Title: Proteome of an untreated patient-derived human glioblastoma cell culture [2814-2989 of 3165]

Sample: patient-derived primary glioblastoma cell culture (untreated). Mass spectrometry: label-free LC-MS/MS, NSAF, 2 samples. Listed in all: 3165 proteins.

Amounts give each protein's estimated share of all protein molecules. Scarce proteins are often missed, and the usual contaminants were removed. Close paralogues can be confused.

2814. AAK1 AP2-associated protein kinase 1 [Q2M2I8] | 23 ppm
2815. GOLGA3 Golgin subfamily A member 3 [Q08378] | 23 ppm
2816. DNAJC13 DnaJ homolog subfamily C member 13 [O75165] | 23 ppm
2817. NACAD NAC-alpha domain-containing protein 1 [O15069] | 23 ppm
2818. IRF2BP1 Interferon regulatory factor 2-binding protein 1 [Q8IU81] | 22 ppm, detected in 1 of 2
2819. PKD2 Polycystin-2 [Q13563] | 22 ppm
2820. ADAM15 Disintegrin and metalloproteinase domain-containing protein 15 [Q13444] | 22 ppm
2821. GATB Glutamyl-tRNA(Gln) amidotransferase subunit B, mitochondrial [O75879] | 22 ppm, detected in 1 of 2
2822. ROCK2 Rho-associated protein kinase 2 [O75116] | 22 ppm
2823. NUFIP2 FMR1-interacting protein NUFIP2 [Q7Z417] | 22 ppm
2824. TRIM23 E3 ubiquitin-protein ligase TRIM23 [P36406] | 22 ppm
2825. COPG2 Coatomer subunit gamma-2 [Q9UBF2] | 22 ppm
2826. RFTN1 Raftlin [Q14699] | 22 ppm
2827. CD320 CD320 antigen [Q9NPF0] | 22 ppm, detected in 1 of 2
2828. IQGAP2 Ras GTPase-activating-like protein IQGAP2 [Q13576] | 22 ppm
2829. TERF2IP Telomeric repeat-binding factor 2-interacting protein 1 [Q9NYB0] | 22 ppm, detected in 1 of 2
2830. ECPAS Proteasome adapter and scaffold protein ECM29 [Q5VYK3] | 22 ppm
2831. PJA2 E3 ubiquitin-protein ligase Praja-2 [O43164] | 22 ppm
2832. LRRN1 Leucine-rich repeat neuronal protein 1 [Q6UXK5] | 22 ppm
2833. SP100 Nuclear autoantigen Sp-100 [P23497] | 22 ppm
2834. MSH2 DNA mismatch repair protein Msh2 [P43246] | 22 ppm
2835. LAMC1 Laminin subunit gamma-1 [P11047] | 22 ppm
2836. LRRC4B Leucine-rich repeat-containing protein 4B [Q9NT99] | 22 ppm
2837. WDFY1 WD repeat and FYVE domain-containing protein 1 [Q8IWB7] | 21 ppm, detected in 1 of 2
2838. UNC93B1 Protein unc-93 homolog B1 [Q9H1C4] | 21 ppm
2839. CENPB Major centromere autoantigen B [P07199] | 21 ppm
2840. SMARCA2 SWI/SNF-related matrix-associated actin-dependent regulator of chromatin subfamily A member 2 [P51531] | 21 ppm
2841. UBFD1 Ubiquitin domain-containing protein UBFD1 [O14562] | 21 ppm, detected in 1 of 2
2842. GPAA1 GPI-anchor transamidase component GPAA1 [O43292] | 21 ppm, detected in 1 of 2
2843. RABL6 Rab-like protein 6 [Q3YEC7] | 21 ppm
2844. CIAPIN1 Anamorsin [Q6FI81] | 21 ppm, detected in 1 of 2
2845. PRPF38A Pre-mRNA-splicing factor 38A [Q8NAV1] | 21 ppm, detected in 1 of 2
2846. NUMBL Numb-like protein [Q9Y6R0] | 21 ppm
2847. UNG Uracil-DNA glycosylase [P13051] | 21 ppm, detected in 1 of 2
2848. OSBPL9 Oxysterol-binding protein-related protein 9 [Q96SU4] | 21 ppm
2849. MSH6 DNA mismatch repair protein Msh6 [P52701] | 21 ppm
2850. CEBPZ CCAAT/enhancer-binding protein zeta [Q03701] | 21 ppm
2851. TMTC3 Protein O-mannosyl-transferase TMTC3 [Q6ZXV5] | 21 ppm
2852. MAK16 Protein MAK16 homolog [Q9BXY0] | 21 ppm, detected in 1 of 2
2853. SYNPO Synaptopodin [Q8N3V7] | 21 ppm
2854. PDCD11 Protein RRP5 homolog [Q14690] | 21 ppm
2855. CRK Adapter molecule crk [P46108] | 20 ppm, detected in 1 of 2
2856. GSPT2 Eukaryotic peptide chain release factor GTP-binding subunit ERF3B [Q8IYD1] | 20 ppm
2857. ITFG1 T-cell immunomodulatory protein [Q8TB96] | 20 ppm, detected in 1 of 2
2858. COQ8A Atypical kinase COQ8A, mitochondrial [Q8NI60] | 20 ppm, detected in 1 of 2
2859. CUL3 Cullin-3 [Q13618] | 20 ppm
2860. C1orf198 Uncharacterized protein C1orf198 [Q9H425] | 20 ppm, detected in 1 of 2
2861. WASHC2A WASH complex subunit 2A [Q641Q2] | 20 ppm
2862. CD2AP CD2-associated protein [Q9Y5K6] | 20 ppm
2863. ENG Endoglin [P17813] | 20 ppm, detected in 1 of 2
2864. GTF3C3 General transcription factor 3C polypeptide 3 [Q9Y5Q9] | 20 ppm
2865. CDK11A Cyclin-dependent kinase 11A [Q9UQ88] | 20 ppm
2866. RGPD5 RANBP2-like and GRIP domain-containing protein 5/6 [Q99666] | 20 ppm
2867. PPP1R12C Protein phosphatase 1 regulatory subunit 12C [Q9BZL4] | 20 ppm
2868. SUPV3L1 ATP-dependent RNA helicase SUPV3L1, mitochondrial [Q8IYB8] | 20 ppm
2869. VASN Vasorin [Q6EMK4] | 20 ppm, detected in 1 of 2
2870. NLRX1 NLR family member X1 [Q86UT6] | 20 ppm
2871. ATXN2 Ataxin-2 [Q99700] | 19 ppm
2872. DMWD Dystrophia myotonica WD repeat-containing protein [Q09019] | 19 ppm, detected in 1 of 2
2873. MAN1A2 Mannosyl-oligosaccharide 1,2-alpha-mannosidase IB [O60476] | 19 ppm, detected in 1 of 2
2874. ANLN Anillin [Q9NQW6] | 19 ppm
2875. PCDHGC3 Protocadherin gamma-C3 [Q9UN70] | 19 ppm
2876. SPAG9 C-Jun-amino-terminal kinase-interacting protein 4 [O60271] | 19 ppm
2877. ALDH16A1 Aldehyde dehydrogenase family 16 member A1 [Q8IZ83] | 19 ppm
2878. SMC4 Structural maintenance of chromosomes protein 4 [Q9NTJ3] | 19 ppm
2879. SH3KBP1 SH3 domain-containing kinase-binding protein 1 [Q96B97] | 19 ppm
2880. OS9 Protein OS-9 [Q13438] | 19 ppm
2881. GART Trifunctional purine biosynthetic protein adenosine-3 [P22102] | 19 ppm
2882. RFC1 Replication factor C subunit 1 [P35251] | 19 ppm
2883. WDR48 WD repeat-containing protein 48 [Q8TAF3] | 19 ppm
2884. ABCA3 Phospholipid-transporting ATPase ABCA3 [Q99758] | 19 ppm
2885. IWS1 Protein IWS1 homolog [Q96ST2] | 19 ppm
2886. IPO9 Importin-9 [Q96P70] | 19 ppm
2887. COL12A1 Collagen alpha-1(XII) chain [Q99715] | 19 ppm
2888. SMCHD1 Structural maintenance of chromosomes flexible hinge domain-containing protein 1 [A6NHR9] | 19 ppm
2889. POP1 Ribonucleases P/MRP protein subunit POP1 [Q99575] | 19 ppm
2890. COG5 Conserved oligomeric Golgi complex subunit 5 [Q9UP83] | 18 ppm
2891. FAM20C Extracellular serine/threonine protein kinase FAM20C [Q8IXL6] | 18 ppm, detected in 1 of 2
2892. ITGA5 Integrin alpha-5 [P08648] | 18 ppm
2893. RAB3GAP2 Rab3 GTPase-activating protein non-catalytic subunit [Q9H2M9] | 18 ppm
2894. MAP2 Microtubule-associated protein 2 [P11137] | 18 ppm
2895. ZMYND8 MYND-type zinc finger-containing chromatin reader ZMYND8 [Q9ULU4] | 18 ppm
2896. CRNKL1 Crooked neck-like protein 1 [Q9BZJ0] | 18 ppm
2897. NACA Nascent polypeptide-associated complex subunit alpha, muscle-specific form [E9PAV3] | 18 ppm
2898. NFIC Nuclear factor 1 C-type [P08651] | 18 ppm, detected in 1 of 2
2899. NOMO3 BOS complex subunit NOMO3 [P69849] | 18 ppm
2900. MAPK1 Mitogen-activated protein kinase 1 [P28482] | 18 ppm, detected in 1 of 2
2901. RAD50 DNA repair protein RAD50 [Q92878] | 18 ppm
2902. SLC44A2 Choline transporter-like protein 2 [Q8IWA5] | 18 ppm
2903. EPHB2 Ephrin type-B receptor 2 [P29323] | 18 ppm
2904. TBK1 Serine/threonine-protein kinase TBK1 [Q9UHD2] | 18 ppm, detected in 1 of 2
2905. GNL2 Nucleolar GTP-binding protein 2 [Q13823] | 18 ppm, detected in 1 of 2
2906. HMG20A High mobility group protein 20A [Q9NP66] | 18 ppm, detected in 1 of 2
2907. LMBRD2 G-protein coupled receptor-associated protein LMBRD2 [Q68DH5] | 18 ppm, detected in 1 of 2
2908. ZDHHC5 Palmitoyltransferase ZDHHC5 [Q9C0B5] | 18 ppm
2909. VPS18 Vacuolar protein sorting-associated protein 18 homolog [Q9P253] | 18 ppm
2910. PRPSAP2 Phosphoribosyl pyrophosphate synthase-associated protein 2 [O60256] | 18 ppm, detected in 1 of 2
2911. CEMIP2 Cell surface hyaluronidase CEMIP2 [Q9UHN6] | 18 ppm
2912. TMOD2 Tropomodulin-2 [Q9NZR1] | 18 ppm, detected in 1 of 2
2913. GPD1L Glycerol-3-phosphate dehydrogenase 1-like protein [Q8N335] | 18 ppm, detected in 1 of 2
2914. VANGL1 Vang-like protein 1 [Q8TAA9] | 18 ppm, detected in 1 of 2
2915. TRIM22 E3 ubiquitin-protein ligase TRIM22 [Q8IYM9] | 18 ppm, detected in 1 of 2
2916. ARHGEF1 Rho guanine nucleotide exchange factor 1 [Q92888] | 18 ppm, detected in 1 of 2
2917. ADD2 Beta-adducin [P35612] | 18 ppm
2918. ITPRID2 Protein ITPRID2 [P28290] | 18 ppm
2919. SLC4A2 Anion exchange protein 2 [P04920] | 18 ppm
2920. PIEZO1 Piezo-type mechanosensitive ion channel component 1 [Q92508] | 18 ppm
2921. AGL Glycogen debranching enzyme [P35573] | 18 ppm
2922. THOC2 THO complex subunit 2 [Q8NI27] | 18 ppm
2923. LAMB1 Laminin subunit beta-1 [P07942] | 18 ppm
2924. GHDC GH3 domain-containing protein [Q8N2G8] | 18 ppm, detected in 1 of 2
2925. PRPSAP1 Phosphoribosyl pyrophosphate synthase-associated protein 1 [Q14558] | 17 ppm, detected in 1 of 2
2926. CHST14 Carbohydrate sulfotransferase 14 [Q8NCH0] | 17 ppm, detected in 1 of 2
2927. FAM120C Constitutive coactivator of PPAR-gamma-like protein 2 [Q9NX05] | 17 ppm
2928. DOCK7 Dedicator of cytokinesis protein 7 [Q96N67] | 17 ppm
2929. MYO1A Unconventional myosin-Ia [Q9UBC5] | 17 ppm
2930. NCAPG Condensin complex subunit 3 [Q9BPX3] | 17 ppm
2931. DDX54 ATP-dependent RNA helicase DDX54 [Q8TDD1] | 17 ppm, detected in 1 of 2
2932. CYFIP2 Cytoplasmic FMR1-interacting protein 2 [Q96F07] | 17 ppm
2933. PHIP PH-interacting protein [Q8WWQ0] | 17 ppm
2934. SEC24B Protein transport protein Sec24B [O95487] | 17 ppm
2935. SLC27A3 Long-chain fatty acid transport protein 3 [Q5K4L6] | 17 ppm, detected in 1 of 2
2936. POGZ Pogo transposable element with ZNF domain [Q7Z3K3] | 17 ppm
2937. PEX1 Peroxisomal ATPase PEX1 [O43933] | 17 ppm
2938. D2HGDH D-2-hydroxyglutarate dehydrogenase, mitochondrial [Q8N465] | 17 ppm, detected in 1 of 2
2939. PWP2 Periodic tryptophan protein 2 homolog [Q15269] | 17 ppm
2940. PIPOX Peroxisomal sarcosine oxidase [Q9P0Z9] | 17 ppm, detected in 1 of 2
2941. MYLK Myosin light chain kinase, smooth muscle [Q15746] | 17 ppm
2942. TCAF1 TRPM8 channel-associated factor 1 [Q9Y4C2] | 17 ppm
2943. YTHDF1 YTH domain-containing family protein 1 [Q9BYJ9] | 17 ppm, detected in 1 of 2
2944. NIBAN1 Protein Niban 1 [Q9BZQ8] | 17 ppm
2945. LOXL3 Lysyl oxidase homolog 3 [P58215] | 17 ppm, detected in 1 of 2
2946. NBN Nibrin [O60934] | 17 ppm, detected in 1 of 2
2947. CHPF Chondroitin sulfate synthase 2 [Q8IZ52] | 17 ppm
2948. SLC4A1AP Kanadaptin [Q9BWU0] | 17 ppm, detected in 1 of 2
2949. CUL1 Cullin-1 [Q13616] | 16 ppm
2950. ITPR2 Inositol 1,4,5-trisphosphate-gated calcium channel ITPR2 [Q14571] | 16 ppm
2951. CUL5 Cullin-5 [Q93034] | 16 ppm
2952. PTPN12 Tyrosine-protein phosphatase non-receptor type 12 [Q05209] | 16 ppm
2953. WNT5A Protein Wnt-5a [P41221] | 16 ppm, detected in 1 of 2
2954. SP3 Transcription factor Sp3 [Q02447] | 16 ppm
2955. STAG2 Cohesin subunit SA-2 [Q8N3U4] | 16 ppm
2956. LIMCH1 LIM and calponin homology domains-containing protein 1 [Q9UPQ0] | 16 ppm
2957. DIS3 Exosome complex exonuclease RRP44 [Q9Y2L1] | 16 ppm
2958. RBM19 Probable RNA-binding protein 19 [Q9Y4C8] | 16 ppm
2959. EIF4G3 Eukaryotic translation initiation factor 4 gamma 3 [O43432] | 16 ppm
2960. TNIK TRAF2 and NCK-interacting protein kinase [Q9UKE5] | 16 ppm
2961. GTPBP10 GTP-binding protein 10 [A4D1E9] | 16 ppm, detected in 1 of 2
2962. ZNF638 Zinc finger protein 638 [Q14966] | 16 ppm
2963. REPS1 RalBP1-associated Eps domain-containing protein 1 [Q96D71] | 16 ppm
2964. BROX BRO1 domain-containing protein BROX [Q5VW32] | 16 ppm, detected in 1 of 2
2965. TBCD Tubulin-specific chaperone D [Q9BTW9] | 16 ppm
2966. MMP14 Matrix metalloproteinase-14 [P50281] | 16 ppm, detected in 1 of 2
2967. MAN2B2 Epididymis-specific alpha-mannosidase [Q9Y2E5] | 16 ppm, detected in 1 of 2
2968. RNF20 E3 ubiquitin-protein ligase BRE1A [Q5VTR2] | 16 ppm
2969. RAB3GAP1 Rab3 GTPase-activating protein catalytic subunit [Q15042] | 16 ppm
2970. RASA3 Ras GTPase-activating protein 3 [Q14644] | 16 ppm, detected in 1 of 2
2971. VRK1 Serine/threonine-protein kinase VRK1 [Q99986] | 16 ppm, detected in 1 of 2
2972. DIAPH1 Protein diaphanous homolog 1 [O60610] | 15 ppm, detected in 1 of 2
2973. POM121C Nuclear envelope pore membrane protein POM 121C [A8CG34] | 15 ppm
2974. BSDC1 BSD domain-containing protein 1 [Q9NW68] | 15 ppm, detected in 1 of 2
2975. DHX36 ATP-dependent DNA/RNA helicase DHX36 [Q9H2U1] | 15 ppm
2976. TJP2 Tight junction protein 2 [Q9UDY2] | 15 ppm
2977. LNPEP Leucyl-cystinyl aminopeptidase [Q9UIQ6] | 15 ppm
2978. AGO1 Protein argonaute-1 [Q9UL18] | 15 ppm
2979. SEC24D Protein transport protein Sec24D [O94855] | 15 ppm
2980. FKBP15 FK506-binding protein 15 [Q5T1M5] | 15 ppm
2981. SYNJ2 Synaptojanin-2 [O15056] | 15 ppm
2982. DNM3 Dynamin-3 [Q9UQ16] | 15 ppm
2983. AFG2A ATPase family gene 2 protein homolog A [Q8NB90] | 15 ppm, detected in 1 of 2
2984. SEC16A Protein transport protein Sec16A [O15027] | 15 ppm
2985. SH3PXD2B SH3 and PX domain-containing protein 2B [A1X283] | 14 ppm, detected in 1 of 2
2986. EPS15 Epidermal growth factor receptor substrate 15 [P42566] | 14 ppm
2987. PPP6R3 Serine/threonine-protein phosphatase 6 regulatory subunit 3 [Q5H9R7] | 14 ppm, detected in 1 of 2
2988. WDR33 pre-mRNA 3' end processing protein WDR33 [Q9C0J8] | 14 ppm
2989. KIF13B Kinesin-like protein KIF13B [Q9NQT8] | 14 ppm